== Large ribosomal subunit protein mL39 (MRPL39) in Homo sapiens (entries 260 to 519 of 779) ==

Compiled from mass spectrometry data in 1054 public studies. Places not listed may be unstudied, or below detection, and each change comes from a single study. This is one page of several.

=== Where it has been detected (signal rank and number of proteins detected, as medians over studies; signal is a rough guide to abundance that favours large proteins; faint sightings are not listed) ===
  EBC-1 cells — #2100 of 7100 (1 study)
  MV4-11 cells — #2000 of 6300 (6 studies, 1300 to 2700)
  MDA-MB-415 cells — #1600 of 4000 (1 study)
  PNT1A cells — #1800 of 5300 (1 study)
  iPSC-derived astrocytes (Homo sapiens with JC polyomavirus) — #2200 of 7600 (1 study)
  HFFF-TERT fibroblasts — #2100 of 6900 (2 studies, 1900 to 2200)
  liver sinusoidal endothelial cells — #2000 of 6800 (1 study)
  lymphoma cell lines — #2400 of 9100 (1 study)
  hematopoietic stem cells — #1500 of 3500 (1 study)
  kidney endothelial cells — #2300 of 8500 (1 study)
  MDA-MB-468 cells — #1900 of 5600 (5 studies, 1700 to 2100)
  U2OS cells — #1800 of 5200 (18 studies, middle half 1200 to 1900)
  endothelial cells — #1600 of 4300 (1 study)
  HCC1937 cells — #1600 of 4100 (1 study)
  adipocytes — #1400 of 3000 (1 study)
  NUGC-4 cells — #1200 of 2300 (1 study)
  SW1990 cells — #2100 of 7000 (1 study)
  germinal vesicle oocytes — #2000 of 6000 (1 study)
  451Lu cells — #1600 of 4000 (1 study)
  pancreatic stellate cells — #1600 of 4200 (1 study)
  1411H cells — #1200 of 2100 (1 study)
  SET-2 cells — #2000 of 5900 (1 study)
  786-O cells — #1000 of 1600 (1 study)
  cardiac endothelial cells — #2300 of 8400 (1 study)
  CD4+CCR6+ T cells — #1800 of 5000 (1 study)
  T47D cells — #1700 of 4300 (8 studies, middle half 1400 to 1800)
  MRC-5 cells (Homo sapiens with Simian adenovirus Y25 with Severe acute respiratory syndrome coronavirus 2) — #2000 of 5900 (1 study)
  MCF-7 cells — #1800 of 5200 (26 studies, middle half 1500 to 2100)
  HUVEC-CS cells — #2000 of 5900 (1 study)
  PeTa cells — #1600 of 3700 (1 study)
  ME-1 cells — #2000 of 5800 (1 study)
  colorectal tumor — #1800 of 5100 (4 studies, 1500 to 2100)
  SUM159PT cells — #1900 of 5600 (5 studies, 1100 to 2000)
  U251 cells — #1900 of 5400 (3 studies, 1900 to 2200)
  imBMEP-A cells — #1500 of 3500 (1 study)
  WaGa cells (Homo sapiens with Merkel cell polyomavirus) — #1700 of 4200 (1 study)
  amniotic fluid cells — #1300 of 2700 (1 study)
  mature monocyte-derived dendritic cells — #1600 of 3800 (1 study)
  glioma stem cells — #2400 of 8500 (2 studies, 1900 to 2900)
  renal proximal tubular epithelial cells — #2300 of 7500 (1 study)
  A549 cells (Homo sapiens with Human adenovirus C serotype 5) — #2000 of 5600 (1 study)
  CD4+ CAR-T cells — #1900 of 5100 (1 study)
  HUVEC — #2100 of 6500 (5 studies, 1200 to 2200)
  MRC-5 cells — #2000 of 5900 (1 study)
  A673 cells — #2000 of 5900 (2 studies, 1300 to 2700)
  BT40 cells — #1800 of 4600 (1 study)
  cultured breast cell line — #2200 of 6900 (1 study)
  JHOC-5 cells — #2200 of 6900 (2 studies, 1600 to 2700)
  urothelial cells (Homo sapiens with BK polyomavirus) — #2300 of 7500 (1 study)
  SGBS preadipocytes — #1300 of 2600 (1 study)
  N/TERT keratinocytes — #1800 of 4700 (1 study)
  occipital artery — #1700 of 4200 (1 study)
  PC-3 cells — #2100 of 6400 (9 studies, middle half 1900 to 2300)
  mesangial cells — #2200 of 6800 (1 study)
  liver endothelial cells — #2400 of 8400 (1 study)
  THP-1 cells — #1800 of 4800 (17 studies, middle half 1400 to 2100)
  EOL-1 cells — #2000 of 5900 (1 study)
  astrocytes — #1800 of 4800 (2 studies, 1500 to 2100)
  Kasumi-1 cells — #1800 of 4500 (3 studies, 1300 to 2900)
  glioblastoma primary cells — #1500 of 3200 (1 study)
  THP-1 cells (Homo sapiens with Semliki Forest virus) — #1900 of 4900 (1 study)
  MDA-MB-231 cells — #1900 of 4900 (31 studies, middle half 1400 to 2200)
  hESC-derived organoids — #2300 of 7200 (1 study)
  MAST109 cells — #2500 of 8700 (1 study)
  coronary artery endothelial cells — #1800 of 4700 (3 studies, 1500 to 1900)
  ChiPS4 cells — #1700 of 3900 (1 study)
  Merkel cell carcinoma xenograft tumor (Homo sapiens with Mus musculus) — #2800 of 11000 (1 study)
  AC16 cells — #2200 of 6500 (2 studies, 1500 to 2800)
  renal proximal tubular epithelial cells (Homo sapiens with BK polyomavirus) — #2300 of 7500 (1 study)
  CD34+ hematopoietic stem/progenitor cells — #2200 of 7000 (1 study)
  HMy2.C1R cells — #2400 of 7700 (1 study)
  liver metastasis — #2200 of 7000 (1 study)
  SK-N-SH cells (Homo sapiens with Japanese encephalitis virus) — #1500 of 3200 (1 study)
  COR-L24 cells — #2500 of 8500 (1 study)
  stem cell-derived cerebral organoids — #2000 of 5600 (1 study)
  colon goblet cells — #2200 of 6800 (1 study)
  A375 cells — #2100 of 6000 (13 studies, middle half 1900 to 2200)
  TIG-3 cells — #2200 of 6700 (1 study)
  midbrain organoids — #2100 of 6300 (1 study)
  HFF-1 cells (Homo sapiens with Human betaherpesvirus 5) — #1900 of 5100 (1 study)
  diffuse intrinsic pontine glioma cells — #1400 of 2600 (1 study)
  HBEC3-KT cells — #1800 of 4600 (1 study)
  OKF6/TERT1 cells — #1800 of 4100 (1 study)
  RPE1 cells — #1700 of 3800 (4 studies, 850 to 2300)
  endothelial colony forming cells — #2500 of 8300 (1 study)
  KG-1 cells — #2100 of 6000 (1 study)
  Huh7 cells (Homo sapiens with SARS coronavirus) — #2200 of 6500 (1 study)
  CHLA-266 cells — #1400 of 2700 (1 study)
  A-498 cells — #2000 of 5300 (2 studies, 1800 to 2200)
  SKOV3-IP1 cells — #2200 of 6300 (1 study)
  myocardium — #2100 of 6000 (1 study)
  MOLM-13 cells — #2100 of 5800 (3 studies, 1500 to 2300)
  SK-MEL-2 cells — #2200 of 6600 (1 study)
  MDA-MB-231-LM2 cells — #2100 of 5600 (1 study)
  RPMI-8226 cells — #2200 of 6200 (2 studies, 1500 to 2800)
  DAOY cells — #2100 of 5900 (2 studies, 1700 to 2600)
  luminal progenitor cells — #2100 of 5800 (1 study)
  urothelial cells — #2400 of 7500 (1 study)
  cardiac microtissue — #1600 of 3300 (1 study)
  colon organoids — #2100 of 5400 (2 studies, 1700 to 2400)
  OCI-Ly1 cells — #2500 of 7900 (1 study)
  skin organoid epidermis — #2400 of 7100 (1 study)
  OMM2.3 cells — #1600 of 3300 (1 study)
  Caki-1 cells — #1500 of 2800 (2 studies, 1200 to 1800)
  AML blasts — #2100 of 5800 (2 studies, 1700 to 2500)
  cholangiocytes — #2400 of 7500 (1 study)
  iPSC-derived neuronal cells — #2500 of 7600 (1 study)
  AMO-1 cells — #2000 of 5300 (1 study)
  rectal cancer — #1800 of 4000 (1 study)
  iPSC-derived cardiomyocyte differentiation culture — #1900 of 4400 (1 study)
  mature monocyte-derived dendritic cells (Homo sapiens with human herpesvirus 1) — #1700 of 3800 (1 study)
  kidney — #1800 of 3900 (5 studies, 1500 to 2700)
  iPSC-derived retinal pigment epithelium — #2500 of 7600 (1 study)
  blood outgrowth endothelial cells — #2600 of 8300 (1 study)
  H460 cells — #2000 of 4800 (2 studies, 1300 to 2600)
  induced neurons — #2500 of 7600 (3 studies, 1100 to 2700)
  aortic endothelial cells — #2200 of 6100 (2 studies, 2100 to 2400)
  NCI-H2030 cells — #2100 of 5600 (2 studies, 2100 to 2200)
  UMRC-2 cells — #1400 of 2400 (1 study)
  skeletal muscle — #1700 of 3700 (6 studies, 1000 to 2800)
  KCNR cells — #2700 of 8700 (1 study)
  anterior lens capsule — #2100 of 5500 (1 study)
  heart — #1900 of 4200 (3 studies, 1300 to 2200)
  H1975 cells — #1600 of 3000 (1 study)
  skeletal muscle myotubes — #1700 of 3400 (2 studies, 1500 to 1900)
  tumor — #2300 of 6200 (1 study)
  C3A cells — #1700 of 3400 (1 study)
  OCI-AML3 cells — #1900 of 4300 (3 studies, 1800 to 2100)
  keratinocytes — #1900 of 4200 (4 studies, 1600 to 2200)
  Mast97 cells — #2700 of 8700 (1 study)
  T-ALL cells — #2500 of 7500 (1 study)
  low-grade serous ovarian carcinoma cell lines — #2200 of 5500 (1 study)
  JeKo-1 cells — #2200 of 5500 (1 study)
  MKN45 cells — #1400 of 2400 (1 study)
  THP-1 macrophages — #2200 of 5500 (7 studies, 1100 to 2600)
  Ramos cells — #2000 of 4500 (5 studies, 1100 to 2400)
  KG-1a cells — #2300 of 6000 (1 study)
  DU145 cells — #2300 of 6200 (2 studies, 2100 to 2600)
  colorectal adenoma — #2100 of 5200 (2 studies, 1800 to 2500)
  Jurkat cells — #2400 of 6500 (14 studies, middle half 1900 to 2600)
  foreskin fibroblasts — #2500 of 7200 (1 study)
  iPSC-derived neural cells — #2700 of 8300 (1 study)
  kidney cortex — #2000 of 4600 (2 studies, 1800 to 2200)
  pancreatic duct-like organoids — #2100 of 5200 (2 studies, 1400 to 2800)
  HEL92.1.7 cells — #2300 of 5800 (1 study)
  RCC4 cells — #2400 of 6300 (1 study)
  peripheral blood leukemia cells — #2200 of 5600 (3 studies, 2000 to 2500)
  RS4;11 cells — #2300 of 5800 (1 study)
  triple-negative breast cancer cells — #1400 of 2300 (1 study)
  melanoma — #2600 of 7300 (1 study)
  giant cell tumor of bone cells — #2500 of 7000 (1 study)
  MM6 cells — #2300 of 5900 (1 study)
  DLD-1 cells — #2000 of 4600 (7 studies, 1400 to 2600)
  breast tumor — #1900 of 4100 (5 studies, 1000 to 2400)
  neural progenitor cells — #2600 of 7300 (3 studies, 1500 to 2700)
  iPSC-derived podocytes — #1800 of 3400 (1 study)
  synovial membrane — #2500 of 7000 (1 study)
  NUGC cells — #1400 of 2200 (1 study)
  NCI-H838 cells — #1700 of 3100 (1 study)
  left ventricle myocardium — #1600 of 2800 (1 study)
  medulloblastoma tumor — #2800 of 8300 (1 study)
  OCI-AML5 cells — #2300 of 5900 (1 study)
  OVCAR-8 cells — #2400 of 6300 (2 studies, 2300 to 2500)
  ML-2 cells — #2300 of 5800 (1 study)
  peripheral blood leukocytes — #1900 of 4100 (1 study)
  patient-derived glioblastoma cells — #2000 of 4100 (1 study)
  lung microvascular endothelial cells — #2100 of 4600 (1 study)
  iPSC-derived myoblasts — #2300 of 5700 (1 study)
  dermal lymphatic endothelial cells — #2100 of 4600 (1 study)
  hepatocyte-like cells — #1800 of 3300 (1 study)
  HPDE cells — #1500 of 2500 (1 study)
  HepaRG cells — #1500 of 2400 (1 study)
  U937 cells — #2300 of 5400 (6 studies, 1500 to 3000)
  interventricular septum — #2300 of 5400 (1 study)
  blastocyst — #2400 of 5800 (1 study)
  lung — #2700 of 7300 (4 studies, 1200 to 4100)
  lentoid bodies — #2900 of 8700 (1 study)
  LN-229 cells — #1700 of 2900 (1 study)
  OCI cells — #1600 of 2600 (1 study)
  osteosarcoma cells — #2600 of 7100 (1 study)
  monocyte-derived mature dendritic cells — #2000 of 3900 (1 study)
  bone marrow mesenchymal stem cells — #2300 of 5500 (2 studies, 1900 to 2800)
  OCI-AML2 cells — #2300 of 5200 (2 studies, 2200 to 2400)
  hepatic progenitor cells — #1800 of 3400 (1 study)
  medulloblastoma — #2800 of 7700 (2 studies, 2700 to 2800)
  SKM-1 cells — #2400 of 6000 (1 study)
  Mono-Mac-6 cells — #2400 of 6000 (1 study)
  brain microvascular endothelial cells — #2200 of 4900 (5 studies, 1800 to 2700)
  Caki-2 cells — #1800 of 3300 (1 study)
  iPS cells — #2000 of 3800 (4 studies, 1400 to 2100)
  peripheral blood AML blasts — #2400 of 5500 (1 study)
  CCRF-CEM cells — #1900 of 3600 (1 study)
  pancreatic β-like cell spheroids — #1500 of 2400 (1 study)
  A1847 cells — #2100 of 4400 (1 study)
  KMS-34 cells — #2200 of 4700 (1 study)
  PL-21 cells — #2400 of 5700 (1 study)
  double-positive cells — #2400 of 5800 (1 study)
  NB4 cells — #2200 of 4900 (2 studies, 2200 to 2300)
  ACHN cells — #1900 of 3400 (1 study)
  temporal artery — #2100 of 4200 (1 study)
  liver spheroids — #2500 of 5900 (1 study)
  hepatocytes — #2100 of 4500 (5 studies, 1600 to 2200)
  CD8+ CAR-T cells — #2600 of 6400 (1 study)
  ABC-1 cells — #1800 of 3300 (1 study)
  coronary artery smooth muscle cells — #2000 of 4000 (1 study)
  pancreatic cancer cell lines — #1900 of 3500 (1 study)
  hepatic stellate cells — #2600 of 6400 (1 study)
  colon — #2200 of 4600 (4 studies, 1800 to 2500)
  MOLT-16 cells — #1900 of 3400 (1 study)
  LP-1 cells — #2900 of 8100 (1 study)
  LM3 cells — #2400 of 5300 (1 study)
  neurons — #2500 of 5800 (1 study)
  jejunal enteroids — #2700 of 6700 (1 study)
  MO3.13 cells — #1800 of 3200 (1 study)
  KARPAS-45 cells — #1900 of 3400 (1 study)
  HFF-1 cells — #2400 of 5400 (3 studies, 2100 to 2600)
  UT-7 cells — #2500 of 5900 (1 study)
  dermal fibroblasts — #2500 of 5800 (7 studies, 1800 to 2900)
  pancreas — #2600 of 6200 (3 studies, 2500 to 3900)
  KM12C cells — #2700 of 6800 (1 study)
  exocrine pancreas parenchyma — #2600 of 5900 (1 study)
  organotypic epidermis — #2700 of 6700 (1 study)
  IMR-32 cells — #1900 of 3200 (1 study)
  PEER cells — #1900 of 3400 (1 study)
  SUP-T1 cells — #1900 of 3100 (1 study)
  brainstem organoids — #1800 of 3000 (1 study)
  adipose-derived stem cells — #1900 of 3100 (1 study)
  SK-HEP-1 cells — #2000 of 3600 (1 study)
  pancreatic islets — #2800 of 6900 (1 study)
  epidermis of skin equivalent — #2000 of 3700 (1 study)
  RPTEC/TERT1 cells — #2000 of 3300 (2 studies, 1800 to 2100)
  umbilical vein endothelial cells — #2600 of 5900 (3 studies, 1700 to 2600)
  chronic lymphocytic leukemia cells — #2100 of 3800 (3 studies, 1800 to 2600)
  EGI-1 cells — #2600 of 5800 (1 study)
  HCT-15 cells — #2600 of 5900 (2 studies, 2400 to 2800)
  UPMD2 cells — #1900 of 3200 (1 study)
  MFM223 and MDA-MB-231 cells — #2800 of 6900 (1 study)
  brain — #2500 of 5500 (2 studies, 2500 to 2600)
  glioblastoma stem cells — #1900 of 2900 (2 studies, 1600 to 2100)
  VL-17A cells — #2700 of 6100 (1 study)
  skull — #2000 of 3300 (1 study)
  NCI-H1568 cells — #2900 of 7200 (1 study)
  thoracic aorta — #2900 of 6800 (1 study)
  iPSC-derived midbrain dopaminergic neurons — #2900 of 6800 (2 studies, 1900 to 3800)
  HSB-2 cells — #2000 of 3300 (1 study)
  SCC13 cells — #2300 of 4400 (1 study)
  acute myeloid leukemia cells — #2300 of 4300 (1 study)
  LGG275 astrocytoma cells — #2600 of 5300 (1 study)
  KGN cells — #2400 of 4600 (2 studies, 2300 to 2400)
  BeWo b30 cells — #2200 of 4000 (1 study)
  BJ-5ta cells — #2800 of 6400 (1 study)
  colon mucosa — #2300 of 4200 (3 studies, 2000 to 3200)
  Panc 10.05 cells — #2600 of 5500 (1 study)
  aortic smooth muscle cells — #2600 of 5300 (1 study)
  internal thoracic artery endothelial cells — #2000 of 3000 (1 study)
  SK-OV-3 cells — #2200 of 3900 (3 studies, 2000 to 2400)
  P12-ICHIKAWA cells — #2100 of 3300 (1 study)
  monocyte-derived mature dendritic cells (Homo sapiens with Human alphaherpesvirus 1) — #2200 of 3900 (1 study)
  HT-1080 cells — #2500 of 5000 (5 studies, 1800 to 3700)
  nasal epithelium ALI culture — #2300 of 4300 (1 study)